Mus musculus Phosphatase and actin regulator 4 (Phactr4)

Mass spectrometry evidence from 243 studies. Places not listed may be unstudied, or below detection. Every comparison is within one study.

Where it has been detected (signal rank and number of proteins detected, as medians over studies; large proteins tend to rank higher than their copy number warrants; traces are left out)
glomeruli — rank 1300 of 9700 (1 study)
fetal liver HSPCs — rank 800 of 3800 (1 study)
embryo head — rank 1400 of 7400 (1 study)
renal proximal tubule cells — rank 890 of 2000 (1 study)
bone marrow inflammatory monocytes — rank 1600 of 6700 (1 study)
podocytes — rank 1500 of 5500 (2 studies, 1100 to 2000)
glomerulus — rank 1800 of 6100 (3 studies, 1300 to 2300)
pancreatic cancer cells — rank 1900 of 7100 (1 study)
kidney cortex — rank 1000 of 1800 (1 study)
CGR8 cells — rank 1900 of 6000 (1 study)
neural stem cells — rank 1900 of 6200 (2 studies, 1600 to 2300)
kidney abscess (Mus musculus with Staphylococcus aureus) — rank 1100 of 2100 (1 study)
E0771 cells — rank 2000 of 6000 (1 study)
abscess interface (Mus musculus with Staphylococcus aureus) — rank 1300 of 2200 (1 study)
glomerular endothelial cells — rank 1800 of 4000 (1 study)
mast cells — rank 2300 of 6600 (1 study)
intestine — rank 2500 of 7600 (3 studies, 2200 to 3200)
LM3 cells — rank 2300 of 5800 (1 study)
reticulocytes — rank 1400 of 2000 (1 study)
late 2-cell embryo — rank 2300 of 5200 (2 studies, 2000 to 2500)
KPK cells — rank 1900 of 3700 (1 study)
head — rank 2400 of 5800 (1 study)
pancreatic epithelial cells — rank 2300 of 5400 (1 study)
CLU177 cells — rank 2100 of 4100 (1 study)
kidney glomerulus — rank 3000 of 8800 (1 study)
lung fibroblasts — rank 2700 of 7100 (1 study)
posterior presomitic mesoderm — rank 2800 of 7400 (1 study)
cancer-associated fibroblasts — rank 2400 of 5500 (1 study)
anterior presomitic mesoderm — rank 2800 of 7500 (1 study)
lung — rank 2600 of 6300 (15 studies, middle half 2100 to 3200)
frontal cortex — rank 2200 of 4200 (1 study)
B16-F10 cells — rank 2900 of 7400 (1 study)
ML-1 cells — rank 2900 of 7000 (1 study)
spermatocytes — rank 2900 of 7000 (1 study)
somites — rank 3000 of 7500 (1 study)
NIH-3T3 cells — rank 2600 of 5700 (5 studies, 2000 to 3200)
mIMCD3 cells — rank 2600 of 5400 (1 study)
KP-1 cells — rank 2100 of 3600 (1 study)
embryonic cerebral cortex — rank 2800 of 6200 (2 studies, 2700 to 2900)
LLC cells — rank 2700 of 5500 (1 study)
mesangial cells — rank 2200 of 3500 (1 study)
late 1-cell embryo — rank 2700 of 5200 (2 studies, 2300 to 3100)
primary hepatocytes — rank 2600 of 4900 (2 studies, 1800 to 3400)
spinal cord stem cell cultures — rank 3300 of 7700 (1 study)
small intestine — rank 2900 of 6000 (2 studies, 2700 to 3200)
Hepa 1-6 cells — rank 3300 of 7800 (1 study)
muscle stem cells — rank 3100 of 6900 (1 study)
kidney tubules — rank 3000 of 6100 (2 studies, 2300 to 3700)
intestinal crypts — rank 2400 of 4100 (1 study)
nucleus pulposus — rank 2500 of 4300 (1 study)
MEF cells — rank 2800 of 5100 (1 study)
preCFU-E bone marrow progenitors — rank 2600 of 4400 (1 study)
large intestine — rank 3300 of 7300 (1 study)
MII oocytes — rank 2800 of 5200 (2 studies, 2500 to 3100)
blood progenitor cells — rank 3500 of 8300 (1 study)
hepatoma cells — rank 3600 of 8600 (1 study)
brain endothelial cells — rank 2900 of 5500 (3 studies, 2600 to 4500)
pancreatic islets — rank 3700 of 8400 (3 studies, 2500 to 4800)
spleen — rank 3600 of 8100 (4 studies, 2400 to 4600)
embryonic fibroblasts — rank 3300 of 6600 (16 studies, middle half 2600 to 3700)
liver — rank 3100 of 5800 (33 studies, middle half 2600 to 3700)
liver endothelial cells — rank 2600 of 4100 (1 study)
colon epithelial cells — rank 3400 of 6800 (3 studies, 2100 to 3700)
striatum — rank 3800 of 8300 (2 studies, 1500 to 6000)
spermatogonia — rank 3200 of 5900 (2 studies, 3000 to 3400)
embryo — rank 3100 of 5700 (1 study)
small cell lung cancer cells — rank 3200 of 5700 (1 study)
lung adenocarcinoma cells — rank 3100 of 5500 (1 study)
blastocyst — rank 3000 of 5200 (2 studies, 2900 to 3200)
kidney — rank 3300 of 6000 (15 studies, middle half 2500 to 3400)
neocortex — rank 3000 of 5100 (1 study)
AML12 cells — rank 2700 of 4100 (3 studies, 2500 to 3300)
liver sinusoidal endothelial cells — rank 3400 of 6500 (1 study)
CD8 T cells — rank 3700 of 7700 (3 studies, 1500 to 3900)
lymph node T cells — rank 3600 of 7000 (1 study)
fibroblasts — rank 3400 of 6400 (2 studies, 2900 to 3900)
astrocytes — rank 3400 of 6100 (1 study)
retina — rank 3300 of 6100 (2 studies, 2300 to 4300)
forebrain — rank 3700 of 7600 (1 study)
spinal cord neural stem cells — rank 3100 of 5400 (1 study)
mini-oocytes — rank 3400 of 6000 (1 study)
bone marrow-derived macrophages — rank 3900 of 7800 (3 studies, 2500 to 4800)
pancreatic cancer organoids — rank 3200 of 5100 (1 study)
immortalized bone marrow-derived macrophages — rank 2900 of 4200 (2 studies, 2300 to 3400)
heart — rank 3400 of 5900 (5 studies, 1400 to 4900)
round spermatids — rank 3700 of 7000 (1 study)
testis — rank 3900 of 7800 (4 studies, 3500 to 5500)
blood myeloid cells — rank 3500 of 6000 (1 study)
hepatocytes — rank 3600 of 6600 (3 studies, 920 to 4400)
preMegE bone marrow progenitors — rank 2900 of 4200 (1 study)
Paneth cells (Mus musculus with Salmonella enterica) — rank 3100 of 4600 (1 study)
MutuDC cells — rank 3700 of 6400 (1 study)
AML cells — rank 3500 of 5600 (1 study)
activated CD4+ T cells — rank 3200 of 4800 (1 study)
Ba/F3 cells — rank 3400 of 5300 (2 studies, 3300 to 3500)
Neuro-2a cells — rank 4000 of 7200 (2 studies, 3000 to 5000)
neuroblastoma tumor — rank 4300 of 8200 (2 studies, 2500 to 6100)
Paneth cells — rank 3200 of 4600 (1 study)
iKras PDAC cells — rank 3400 of 5100 (1 study)
hypothalamus — rank 3700 of 6200 (2 studies, 3400 to 4000)
cardiac outflow tract — rank 3800 of 6200 (1 study)
hippocampus — rank 4000 of 6800 (1 study)
MH22a cells — rank 3900 of 6300 (1 study)
embryonic stem cells — rank 3900 of 6400 (9 studies, middle half 3200 to 4600)
stomach — rank 4300 of 7700 (3 studies, 4200 to 4800)
cortex — rank 4000 of 6700 (1 study)
Th2 cells — rank 4200 of 7200 (2 studies, 3400 to 4900)
tenocytes — rank 3900 of 6200 (1 study)
C2C12 cells — rank 3900 of 6100 (2 studies, 3400 to 4400)
colon — rank 4700 of 8800 (3 studies, 3700 to 5300)
pluripotent stem cells — rank 4300 of 7000 (1 study)
cytotoxic T cells — rank 4000 of 6000 (1 study)
brown adipose tissue — rank 4200 of 6600 (2 studies, 2900 to 5500)
T cells — rank 4400 of 7400 (1 study)
thalamus — rank 4800 of 8800 (1 study)
cerebellum — rank 4100 of 6300 (2 studies, 3600 to 4700)
femur — rank 4100 of 6200 (1 study)
primary myoblasts — rank 4100 of 6000 (1 study)
bone marrow — rank 4700 of 7600 (2 studies, 4300 to 5100)
brain — rank 4800 of 7500 (5 studies, 3900 to 5900)
IMG microglial cells — rank 5000 of 8100 (1 study)
intestinal epithelial cells — rank 4700 of 7300 (1 study)
colon epithelium (Mus musculus with Citrobacter rodentium) — rank 4400 of 6300 (1 study)
cultured microglia — rank 4700 of 7000 (1 study)
B cells — rank 4700 of 6800 (2 studies, 4100 to 5200)
ovary — rank 5100 of 7900 (1 study)
CD4+ T cells — rank 5200 of 7600 (2 studies, 5000 to 5400)
MIN6 cells — rank 5600 of 8300 (1 study)
hippocampal neurons — rank 5500 of 8000 (1 study)
thymus — rank 5600 of 8000 (1 study)

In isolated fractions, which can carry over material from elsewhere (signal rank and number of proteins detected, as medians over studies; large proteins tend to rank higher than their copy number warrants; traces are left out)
kidney, nuclear extract — rank 1400 of 7200 (1 study)
striatum, synaptosomes — rank 1700 of 7800 (1 study)

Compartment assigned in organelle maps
actin cytoskeleton — E14TG2a cells
cytoplasm — liver

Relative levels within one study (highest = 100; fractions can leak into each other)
kidney 100, lung 42, liver 41, large intestine 37, down to skeletal muscle 15
fractions of neural stem cells: cytosol 100, whole 98, nucleus 46
fractions of 4T1 cells: small extracellular vesicles 100, motile vesicles 70, large extracellular vesicles 42, blebbisomes 42, down to 2800 g pellet 23

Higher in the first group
LPS (24 h) vs untreated, wild type — bone marrow-derived macrophages from mice — 4.4x (n=3)
LPS (48 h) vs untreated, wild type — bone marrow-derived macrophages from mice — 3.6x (n=3)
120 h vs 0 h — mouse embryonic stem cell-derived gastruloids — 1.5x (n=3)
96 h vs 0 h — mouse embryonic stem cell-derived gastruloids — 1.7x (n=3)
hepatocyte-specific Atg7 knockout vs control — cytoplasmic fraction of livers from 3-month-old C57BL/6 mice — 2.2x
osmotic stress (sucrose 450 mosm/L, 24 h) vs control medium, both mock transfected — mouse embryonic fibroblast (MEF) cells — 1.6x (n=5)
osmotic stress (sucrose 450 mosm/L, 24 h) vs control medium, both Bpgm knockdown — mouse embryonic fibroblast (MEF) cells — 1.7x (n=5)
4F mini-oocytes (day 21) vs in vivo fully grown oocytes — oocyte-like cells (mini-oocytes) induced in culture from mouse embryonic stem cells vs fully grown oocytes collected from ovaries of mice — 5.8x (n=3)
8F mini-oocytes (day 21) vs in vivo fully grown oocytes — oocyte-like cells (mini-oocytes) induced in culture from mouse embryonic stem cells vs fully grown oocytes collected from ovaries of mice — 4.4x (n=3)
Ube2h conditional knockout vs wild type — sorted blood reticulocytes of mice — 1.4x (n=3)
chronic hypoxia vs standard chow diet (normoxia) — right ventricle of adult mice — 1.9x (n=4)

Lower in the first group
8-cell embryo vs 4-cell embryo — mouse oocytes and preimplantation embryos — 1.6x (n=3)
trametinib plus nintedanib (3 days) vs untreated — secreted proteins in concentrated culture supernatant of mouse 9091 pancreatic cancer cells — 1.9x (n=3)
trametinib plus nintedanib (7 days) vs untreated — secreted proteins in concentrated culture supernatant of mouse 9091 pancreatic cancer cells — 2.6x (n=3)
anti-CD40 + IL-4 (40 h) vs naive — B cells purified from lymph nodes of adult C57BL/6 mice — 1.9x (n=3)
anti-IgM (40 h) vs naive — B cells purified from lymph nodes of adult C57BL/6 mice — 2.2x (n=3)
anti-IgM + anti-CD40 (40 h) vs naive — B cells purified from lymph nodes of adult C57BL/6 mice — 2x (n=3)
anti-IgM + anti-CD40 + IL-4 (40 h) vs naive — B cells purified from lymph nodes of adult C57BL/6 mice — 2.4x (n=3)
methyl beta-cyclodextrin (6 h) vs vehicle — membrane fraction of bone marrow cells from INR leukemic mice cultured ex vivo — 1.6x (n=3)
leukemia with homozygous mutant IL7R vs control pro/pre-B cells — sorted CD45-intermediate B220-intermediate IgM-negative pro- and pre-B cell precursors from bone marrow of mice — 2.2x (n=3)
wild-type C. rodentium-attached cells (6 dpi) vs uninfected — EpCAM+ colonic epithelial cells sorted from distal colon of C57BL/6 mice — 1.6x (n=3)
CRM12 C. rodentium-attached cells (6 dpi) vs uninfected — EpCAM+ colonic epithelial cells sorted from distal colon of C57BL/6 mice — 1.6x (n=3)
CYLD-deficient vs wild-type, day 3 of reprogramming — mouse embryonic fibroblasts and early iPSC colonies during reprogramming with Yamanaka factors — 1.6x (n=3)
CYLD-deficient vs wild-type, day 4 of reprogramming — mouse embryonic fibroblasts and early iPSC colonies during reprogramming with Yamanaka factors — 2x (n=3)
day 3 vs day 0 of reprogramming, wild-type — mouse embryonic fibroblasts and early iPSC colonies during reprogramming with Yamanaka factors — 1.5x (n=3)
day 3 vs day 0 of reprogramming, CYLD-deficient — mouse embryonic fibroblasts and early iPSC colonies during reprogramming with Yamanaka factors — 1.6x (n=3)
Foxn1 overexpression vs GFP control, both in hypoxia — cultured mouse keratinocytes co-cultured with dermal fibroblasts — 2x
CpG vs mock — MutuDC dendritic cell line from mouse — 1.7x (n=3)
E15.5 vs E14 — neocortex lysate of CD-1 mice — 1.6x (n=3)
24 h 2D culture of primary hepatocytes vs whole liver — primary hepatocytes isolated from liver of adult male C57BL/6NTac mice and 2D-cultured vs liver of adult male C57BL/6NTac mice — 3x (n=8)
ERK inhibitor (24 h) vs DMSO — primary myoblasts isolated from mouse gastrocnemius muscle and expanded in culture — quantified only in DMSO control (n=3)
IFN-γ and LPS (24 h) vs untreated — mouse RAW264.7 macrophage cell line — 7.9x (n=3, technical repeats)
IL-4 (48 h) vs untreated — mouse RAW264.7 macrophage cell line — 2.6x (n=3, technical repeats)
4 weeks vs 1 week of age — spleen of C57BL/6J mice — 1.6x (n=10)

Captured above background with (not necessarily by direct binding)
astrocyte TurboID pull-down vs tdTomato control pull-down, both PBS-injected — streptavidin pull-downs of biotinylated proteins from cortex of adult mice with astrocyte-specific AAV expression — 2.7x (n=3)
BirA*-ILK proximity labelling vs BirA* control — streptavidin pull-downs of biotinylated proteins from mouse im-PSC-C2 pancreatic fibroblasts — 2.1x (n=3)
BirA*-p130Cas proximity labelling vs BirA* alone — streptavidin pull-downs of biotinylated proteins from mouse im-PSC-C2 pancreatic fibroblasts — quantified only in p130Cas bait (n=3)
neurofascin-155-TurboID proximity labelling vs no-TurboID control — streptavidin pull-downs from sternocleidomastoid muscle of biotin-injected mice — quantified only in Nfasc-TurboID (n=2)

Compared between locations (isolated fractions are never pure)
isolated brain endothelial cells vs full brain tissue — Mus musculus — 15x higher (n=4)
kidney vs brain — Mus musculus — 1.5x higher (n=2)
kidney vs liver, ZT4 — Mus musculus nuclear extract — 3.5x higher (n=3)
kidney vs liver, ZT7 — Mus musculus nuclear extract — 1.9x higher (n=3)
Lgr5-high cells vs Lgr5-low cells — Mus musculus — 1.7x higher (n=12)
lung vs liver, ZT7 — Mus musculus nuclear extract — 2x higher (n=3)
nucleus vs whole cell input — mouse neural stem cells — 2.1x lower (n=4)
nucleus vs cytosol — mouse neural stem cells — 2.2x lower (n=4)
TIS vs parental cell lysate — Mus musculus T-cell blasts — quantified only in CD4 TIS (n=3)

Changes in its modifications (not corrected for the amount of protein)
S117 phosphorylation (Q501J7): EPO vs untreated, wild-type JAK2 — mouse Ba/F3 pro-B cells expressing JAK2 — 2.2x lower (n=4)
S117 phosphorylation (Q501J7): ruxolitinib and EPO vs EPO alone, wild-type JAK2 — mouse Ba/F3 pro-B cells expressing JAK2 — 2.5x higher (n=4)
S117 phosphorylation (Q501J7): Ybx1 shRNA knockdown vs non-targeting shRNA — mouse Ba/F3 pro-B cells expressing JAK2 V617F — 1.6x higher (n=4)
S118 phosphorylation (Q501J7): chronic insulin vs untreated, both insulin-stimulated — mouse 3T3-L1 adipocytes differentiated in culture — 3x higher (n=4)
S118 phosphorylation (Q501J7): 450 mOsm/l medium vs 350 mOsm/l control, both at 37 °C — quiescent primary lung fibroblasts from mice, grown to confluence in culture — 1.4x higher (n=2)
S145 phosphorylation (Q501J7): insulin stimulation vs no insulin, both untreated — 3T3-L1 adipocytes differentiated in culture from fibroblasts — 7.4x higher (n=4)
S145 phosphorylation (Q501J7): insulin (100 nM, 10 min) vs no insulin, in control cells — mouse 3T3-L1 adipocytes differentiated in culture — 7.5x higher (n=6)
S145 phosphorylation (Q501J7): insulin (100 nM, 10 min) vs no insulin, in dexamethasone-treated cells — mouse 3T3-L1 adipocytes differentiated in culture — 10x higher (n=4)
S145 phosphorylation (Q501J7): insulin (100 nM, 10 min) vs no insulin, in TNF-treated cells — mouse 3T3-L1 adipocytes differentiated in culture — 6x higher (n=4)
S145 phosphorylation (Q501J7): insulin (100 nM, 10 min) vs no insulin, in MPQ-treated cells — mouse 3T3-L1 adipocytes differentiated in culture — 13x higher (n=4); this study has 2 more such comparisons
S145 phosphorylation (Q501J7): EPO vs untreated, wild-type JAK2 — mouse Ba/F3 pro-B cells expressing JAK2 — 9.2x higher (n=4)
S145 phosphorylation (Q501J7): ruxolitinib and EPO vs EPO alone, wild-type JAK2 — mouse Ba/F3 pro-B cells expressing JAK2 — quantified only in WT EPO (n=4)
S145 phosphorylation (Q501J7): quizartinib (1.5 h) vs untreated — mouse Ba/F3 cells expressing FLT3-ITD with the insertion in the juxtamembrane domain — 10x lower (n=4)
S145 phosphorylation (Q501J7): quizartinib (24 h) vs untreated — mouse Ba/F3 cells expressing FLT3-ITD with the insertion in the juxtamembrane domain — 8x lower (n=4)
S145 phosphorylation (Q501J7): quizartinib (24 h) vs untreated — mouse Ba/F3 cells expressing FLT3-ITD with the insertion in the tyrosine kinase domain — 4.1x lower (n=4)
S145 phosphorylation (Q501J7): HBSS starvation (1 h) vs fed DMEM, in ULK1-re-expressing cells — ULK1/ULK2 double knockout mouse embryonic fibroblasts — 2.3x lower (n=5)
S145 phosphorylation (Q501J7): 5 min of epiblast-like cell induction vs untreated — mouse embryonic stem cells (E14TG2a) differentiated towards epiblast-like cells — 4x higher (n=4)
S145 phosphorylation (Q501J7): 30 min of epiblast-like cell induction vs untreated — mouse embryonic stem cells (E14TG2a) differentiated towards epiblast-like cells — 3.7x higher (n=4)
S145 phosphorylation (Q501J7): 1 h of epiblast-like cell induction vs untreated — mouse embryonic stem cells (E14TG2a) differentiated towards epiblast-like cells — 3.3x higher (n=4)
S145 phosphorylation (Q501J7): 32 °C vs 37 °C, both in 350 mOsm/l medium — quiescent primary lung fibroblasts from mice, grown to confluence in culture — 1.6x lower (n=2)
S145 phosphorylation (Q501J7): Fgfr2 lacking exon 18 vs full-length Fgfr2 — mouse NMuMG mammary epithelial cells stably expressing the indicated construct — quantified only in Fgfr2-FL (n=4)
S148 phosphorylation (Q501J7): EPO vs untreated, wild-type JAK2 — mouse Ba/F3 pro-B cells expressing JAK2 — 6.6x higher (n=4)
S148 phosphorylation (Q501J7): ruxolitinib and EPO vs EPO alone, wild-type JAK2 — mouse Ba/F3 pro-B cells expressing JAK2 — quantified only in WT EPO (n=4)
S148 phosphorylation (Q501J7): Ybx1 shRNA knockdown vs non-targeting shRNA — mouse Ba/F3 pro-B cells expressing JAK2 V617F — 2.1x lower (n=4)
S148 phosphorylation (Q501J7): quizartinib (24 h) vs untreated — mouse Ba/F3 cells expressing FLT3-ITD with the insertion in the juxtamembrane domain — 6.3x lower (n=4)
S148 phosphorylation (Q501J7): quizartinib (24 h) vs untreated — mouse Ba/F3 cells expressing FLT3-ITD with the insertion in the tyrosine kinase domain — 5x lower (n=4)
S148 phosphorylation (Q501J7): HBSS starvation (1 h) vs fed DMEM, in ULK1-re-expressing cells — ULK1/ULK2 double knockout mouse embryonic fibroblasts — 1.6x lower (n=5)
S148 phosphorylation (Q501J7): 5 min of epiblast-like cell induction vs untreated — mouse embryonic stem cells (E14TG2a) differentiated towards epiblast-like cells — 3.5x higher (n=4)
S148 phosphorylation (Q501J7): 30 min of epiblast-like cell induction vs untreated — mouse embryonic stem cells (E14TG2a) differentiated towards epiblast-like cells — 3.3x higher (n=4)
S148 phosphorylation (Q501J7): long-acting glucagon analogue vs vehicle, chow diet — liver of mice — 2.7x higher (n=4)
S148 phosphorylation (Q501J7): 450 mOsm/l medium vs 350 mOsm/l control, both at 37 °C — quiescent primary lung fibroblasts from mice, grown to confluence in culture — 1.5x higher (n=2)
S148 phosphorylation (Q501J7): full-length Fgfr2 overexpression vs GFP — mouse NMuMG mammary epithelial cells stably expressing the indicated construct — quantified only in Fgfr2-FL (n=4)
S148 phosphorylation (Q501J7): Fgfr2 lacking exon 18 vs full-length Fgfr2 — mouse NMuMG mammary epithelial cells stably expressing the indicated construct — 3.4x lower (n=4)
S148 phosphorylation (Q501J7): Fgfr2 lacking exon 18 fused to Bicc1 vs full-length Fgfr2 fused to Bicc1 — mouse NMuMG mammary epithelial cells stably expressing the indicated construct — 1.8x lower (n=3)
S152 phosphorylation (Q501J7): 450 mOsm/l medium vs 350 mOsm/l control, both at 37 °C — quiescent primary lung fibroblasts from mice, grown to confluence in culture — 1.5x higher (n=2)
S152 phosphorylation (Q501J7): 32 °C vs 37 °C, both in 350 mOsm/l medium — quiescent primary lung fibroblasts from mice, grown to confluence in culture — 1.8x lower (n=2)
S174 phosphorylation (Q501J7): insulin (100 nM, 10 min) vs no insulin, in control cells — mouse 3T3-L1 adipocytes differentiated in culture — 2.1x higher (n=6)
S174 phosphorylation (Q501J7): insulin (100 nM, 10 min) vs no insulin, in dexamethasone-treated cells — mouse 3T3-L1 adipocytes differentiated in culture — 2.2x higher (n=4)
S174 phosphorylation (Q501J7): insulin (100 nM, 10 min) vs no insulin, in antimycin A-treated cells — mouse 3T3-L1 adipocytes differentiated in culture — 3.2x higher (n=4)
S174 phosphorylation (Q501J7): chronic insulin vs untreated, both insulin-stimulated — mouse 3T3-L1 adipocytes differentiated in culture — 2.7x higher (n=4); this study has 2 more such comparisons
S174 phosphorylation (Q501J7): Fgfr2 lacking exon 18 overexpression vs GFP — mouse NMuMG mammary epithelial cells stably expressing the indicated construct — 1.7x lower (n=4)
S174 phosphorylation (Q501J7): Fgfr2 lacking exon 18 vs full-length Fgfr2 — mouse NMuMG mammary epithelial cells stably expressing the indicated construct — 1.6x lower (n=4)
S174 phosphorylation (Q501J7): Fgfr2 lacking exon 18 fused to Bicc1 vs full-length Fgfr2 fused to Bicc1 — mouse NMuMG mammary epithelial cells stably expressing the indicated construct — 1.8x lower (n=3)
S264 phosphorylation (Q501J7): ruxolitinib and EPO vs EPO alone, wild-type JAK2 — mouse Ba/F3 pro-B cells expressing JAK2 — 2.5x higher (n=4)
S264 phosphorylation (Q501J7): quizartinib (1.5 h) vs untreated — mouse Ba/F3 cells expressing FLT3-ITD with the insertion in the juxtamembrane domain — 2.4x lower (n=4)
S285 phosphorylation (Q501J7): ruxolitinib and EPO vs EPO alone, wild-type JAK2 — mouse Ba/F3 pro-B cells expressing JAK2 — 2.7x higher (n=4)
S285 phosphorylation (Q501J7): quizartinib (1.5 h) vs untreated — mouse Ba/F3 cells expressing FLT3-ITD with the insertion in the juxtamembrane domain — 2.8x lower (n=4)
S334 phosphorylation (Q501J7): JAK2 V617F vs wild-type JAK2, both untreated — mouse Ba/F3 pro-B cells expressing JAK2 — 2.9x higher (n=4)
S334 phosphorylation (Q501J7): 450 mOsm/l medium vs 350 mOsm/l control, both at 37 °C — quiescent primary lung fibroblasts from mice, grown to confluence in culture — 1.3x higher (n=2)
S335 and/or S337 phosphorylation (Q501J7): JAK2 V617F vs wild-type JAK2, both untreated — mouse Ba/F3 pro-B cells expressing JAK2 — 2.7x higher (n=4)
S337 phosphorylation (Q501J7): 450 mOsm/l medium vs 350 mOsm/l control, both at 37 °C — quiescent primary lung fibroblasts from mice, grown to confluence in culture — 1.4x higher (n=2)
S351 phosphorylation (Q501J7): JAK2 V617F vs wild-type JAK2, both untreated — mouse Ba/F3 pro-B cells expressing JAK2 — 2x higher (n=4)
S442 phosphorylation (Q501J7): 450 mOsm/l medium vs 350 mOsm/l control, both at 37 °C — quiescent primary lung fibroblasts from mice, grown to confluence in culture — 1.4x higher (n=2)
S457 phosphorylation (Q501J7): chronic insulin vs untreated, both insulin-stimulated — mouse 3T3-L1 adipocytes differentiated in culture — 2x higher (n=4)
S457 phosphorylation (Q501J7): dexamethasone vs untreated, both insulin-stimulated — mouse 3T3-L1 adipocytes differentiated in culture — 2.7x higher (n=4)
S457 phosphorylation (Q501J7): dexamethasone vs untreated, both unstimulated — mouse 3T3-L1 adipocytes differentiated in culture — 2.7x higher (n=4)
S457 phosphorylation (Q501J7): 450 mOsm/l medium vs 350 mOsm/l control, both at 37 °C — quiescent primary lung fibroblasts from mice, grown to confluence in culture — 1.5x higher (n=2)
S457 phosphorylation (Q501J7): 32 °C vs 37 °C, both in 350 mOsm/l medium — quiescent primary lung fibroblasts from mice, grown to confluence in culture — 1.4x lower (n=2)
S503 phosphorylation (Q501J7): JAK2 V617F vs wild-type JAK2, both untreated — mouse Ba/F3 pro-B cells expressing JAK2 — 2.1x higher (n=4)
S505 phosphorylation (Q501J7): JAK2 V617F vs wild-type JAK2, both untreated — mouse Ba/F3 pro-B cells expressing JAK2 — 1.7x higher (n=4)
S557 phosphorylation (Q501J7): HBSS starvation (1 h) vs fed DMEM, in ULK1-re-expressing cells — ULK1/ULK2 double knockout mouse embryonic fibroblasts — 1.6x lower (n=5)
S557 phosphorylation (Q501J7): 450 mOsm/l medium vs 350 mOsm/l control, both at 37 °C — quiescent primary lung fibroblasts from mice, grown to confluence in culture — 1.4x higher (n=2)
S582 phosphorylation (Q501J7): 450 mOsm/l medium vs 350 mOsm/l control, both at 37 °C — quiescent primary lung fibroblasts from mice, grown to confluence in culture — 1.4x higher (n=2)
S582 phosphorylation (Q501J7): day 3 vs day 1 after plating, Erk1 R84H — mouse NIH3T3 cell clones stably expressing human Erk1 — 12x lower (n=3)
T109 phosphorylation (Q501J7): HBSS starvation (1 h) vs fed DMEM, in ULK1-re-expressing cells — ULK1/ULK2 double knockout mouse embryonic fibroblasts — 2.5x higher (n=5)
T134 phosphorylation (Q501J7): chronic insulin vs untreated, both insulin-stimulated — mouse 3T3-L1 adipocytes differentiated in culture — 4.5x higher (n=4)
T134 phosphorylation (Q501J7): chronic insulin vs untreated, both unstimulated — mouse 3T3-L1 adipocytes differentiated in culture — 3.6x higher (n=4)
T146 phosphorylation (Q501J7): EPO vs untreated, wild-type JAK2 — mouse Ba/F3 pro-B cells expressing JAK2 — 4.1x higher (n=4)
T146 phosphorylation (Q501J7): ruxolitinib and EPO vs EPO alone, wild-type JAK2 — mouse Ba/F3 pro-B cells expressing JAK2 — 7.6x lower (n=4)
T146 phosphorylation (Q501J7): 450 mOsm/l medium vs 350 mOsm/l control, both at 37 °C — quiescent primary lung fibroblasts from mice, grown to confluence in culture — 1.7x higher (n=2)
T146 phosphorylation (Q501J7): 32 °C vs 37 °C, both in 350 mOsm/l medium — quiescent primary lung fibroblasts from mice, grown to confluence in culture — 2x lower (n=2)
T146 phosphorylation (Q501J7): full-length Fgfr2 overexpression vs GFP — mouse NMuMG mammary epithelial cells stably expressing the indicated construct — quantified only in Fgfr2-FL (n=4)
T146 phosphorylation (Q501J7): Fgfr2 lacking exon 18 vs full-length Fgfr2 — mouse NMuMG mammary epithelial cells stably expressing the indicated construct — quantified only in Fgfr2-FL (n=4)
T146 and/or S148 and/or S152 phosphorylation (Q501J7): insulin (100 nM, 10 min) vs no insulin, in dexamethasone-treated cells — mouse 3T3-L1 adipocytes differentiated in culture — 2.7x higher (n=4)
T146 and/or S148 and/or S152 phosphorylation (Q501J7): insulin (100 nM, 10 min) vs no insulin, in TNF-treated cells — mouse 3T3-L1 adipocytes differentiated in culture — 2.5x higher (n=4)
T146 and/or S148 and/or S152 phosphorylation (Q501J7): insulin (100 nM, 10 min) vs no insulin, in MPQ-treated cells — mouse 3T3-L1 adipocytes differentiated in culture — 6.2x higher (n=4)
T425 phosphorylation (Q501J7): HBSS starvation (1 h) vs fed DMEM, in ULK1-re-expressing cells — ULK1/ULK2 double knockout mouse embryonic fibroblasts — 1.6x higher (n=5)
Y639 phosphorylation (Q501J7): Fgfr2 lacking exon 18 overexpression vs GFP — mouse NMuMG mammary epithelial cells stably expressing the indicated construct — quantified only in Fgfr2-dE18 (n=4)
Y639 phosphotyrosine (Q501J7): Fgfr2 lacking exon 18 vs full-length Fgfr2 — mouse NMuMG mammary epithelial cells stably expressing the indicated construct — 1.6x higher (n=3)